Title: Bos taurus PSMD2 26S proteasome non-ATPase regulatory subunit 2

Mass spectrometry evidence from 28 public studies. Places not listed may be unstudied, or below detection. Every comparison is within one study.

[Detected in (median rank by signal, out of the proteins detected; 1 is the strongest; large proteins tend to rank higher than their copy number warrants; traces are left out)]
rumen epithelium — #200 of 3000 (1 study)
MDBK cells — #260 of 3100 (1 study)
MDBK cells (Bos taurus with Caprine alphaherpesvirus 1) — #290 of 3100 (1 study)
anterior pituitary — #320 of 3800 (1 study)
kidney — #410 of 5200 (1 study)
arcuate nucleus — #450 of 4300 (1 study)
8-12 cell embryo — #310 of 1600 (1 study)
4-6 cell embryo — #310 of 1600 (1 study)
peripheral blood lymphocytes — #350 of 1900 (1 study)
corpus luteum — #340 of 1700 (1 study)
granulosa cells — #540 of 4100 (1 study)
blastocyst — #420 of 2200 (2 studies, 290 to 550)
endometrial epithelial cells — #390 of 1700 (1 study)
testis — #650 of 4400 (1 study)
submandibular gland — #570 of 3100 (1 study)
oocytes — #320 of 840 (1 study)
skeletal muscle — #340 of 940 (1 study)
embryo — #510 of 1700 (1 study)
cumulus cells — #590 of 2100 (1 study)
myoblasts — #970 of 4800 (1 study)
cerebral cortex — #570 of 1200 (1 study)
soft palate epithelial cells (Bos taurus with Foot-and-mouth disease virus) — #890 of 2400 (1 study)
milk somatic cells — #830 of 1500 (1 study)
sperm — #1100 of 2100 (2 studies, 940 to 1200)

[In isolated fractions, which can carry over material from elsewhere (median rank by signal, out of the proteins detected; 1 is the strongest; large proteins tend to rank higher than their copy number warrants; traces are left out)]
fetal bovine serum, small extracellular vesicles — #120 of 800 (1 study)
BL20 cells, extracellular vesicles (Bos taurus with Theileria annulata) — #170 of 810 (1 study)
uterine fluid, extracellular vesicles — #340 of 2100 (1 study)
lens cortex, insoluble fraction — #310 of 1200 (1 study)
seminal plasma, extracellular vesicles — #420 of 1800 (1 study)

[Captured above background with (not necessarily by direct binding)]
immunoprecipitates from bovine testis; MCP21 (anti-alpha2) pull-down vs OX8 control antibody pull-down: 4.3× (n=4)
immunoprecipitates from bovine testis; anti-alpha4s pull-down vs OX8 control antibody pull-down: 2.9× (n=4)

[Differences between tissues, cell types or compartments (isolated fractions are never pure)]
soluble fraction of lens cortex fiber cells from bovine lenses; outer cortex region 1 vs outer cortex region 2: 2× lower (n=4)